Oryza sativa Os03g0297400, Os03g0297400 protein

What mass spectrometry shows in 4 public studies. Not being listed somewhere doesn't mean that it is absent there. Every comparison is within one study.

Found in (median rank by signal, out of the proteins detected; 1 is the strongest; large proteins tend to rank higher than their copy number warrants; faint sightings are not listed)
cultured cells | #400 of 1900 (1 study)
seed | #720 of 6000 (1 study)
leaf | #1200 of 9100 (2 studies, 940 to 1500)
seedling | #1000 of 4200 (1 study)

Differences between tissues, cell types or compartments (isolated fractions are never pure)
seed vs leaf [Oryza sativa]: 1.7x higher (n=3)